# Effect of phosphate supplementation on metabolites of iron-limited Cryptococcus neoformans H99

Cryptococcus neoformans H99 cells were shifted for 6 h into low-iron limited-iron medium (LIM) containing either 20 mM phosphate or low phosphate. Whole-cell extracts were then compared by hydrophilic-interaction chromatography with negative-mode mass spectrometry. Iron limitation induces capsule enlargement in this fungus, and phosphate uptake has been linked to caspofungin tolerance, capsule attachment and titan cell formation.

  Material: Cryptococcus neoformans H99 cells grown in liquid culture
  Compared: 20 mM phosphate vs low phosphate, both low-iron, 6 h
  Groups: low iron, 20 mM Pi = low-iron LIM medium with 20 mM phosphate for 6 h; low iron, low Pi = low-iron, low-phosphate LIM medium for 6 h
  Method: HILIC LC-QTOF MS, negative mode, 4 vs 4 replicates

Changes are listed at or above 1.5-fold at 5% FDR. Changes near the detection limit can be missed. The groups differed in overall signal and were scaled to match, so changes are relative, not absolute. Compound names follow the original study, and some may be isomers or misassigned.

Of 81 compounds tested, 8 were higher and 10 lower in “low iron, 20 mM Pi” than in “low iron, low Pi”.

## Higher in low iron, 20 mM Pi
metabolite	fold	same direction in
Glucuronic acid 1-phosphate	47-fold	4/4
Azelaic acid	5.3-fold	4/4
UMP	4.6-fold	4/4
Aspartyl-Arginine	4.2-fold	4/4
ADP-ribose	3.3-fold	4/4
Oxododecanedioic acid	2.8-fold	4/4
Glucose 1-phosphate	2.2-fold	4/4
Ophthalmic acid	1.7-fold	4/4

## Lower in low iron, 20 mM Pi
compound	fold	same direction in
Citric acid	10-fold	4/4
UDP-galactose	7.9-fold	4/4
LPE 18:2	4.7-fold	4/4
UDP-glucuronic acid	4.6-fold	4/4
LPE 18:1	2.7-fold	4/4
UDP-xylose	2.5-fold	4/4
LPE 16:0	2-fold	4/4
Hydroxyglutaric acid	1.8-fold	4/4
Phenylalanine	1.8-fold	4/4
Uridine	1.7-fold	4/4

Glucuronic acid 1-phosphate rises most strongly with added phosphate, together with UMP, ADP-ribose and glucose 1-phosphate. Citric acid drops about tenfold. UDP-galactose, UDP-glucuronic acid and UDP-xylose, the nucleotide sugars used to build the capsule, fall, as do several lysophosphatidylethanolamines.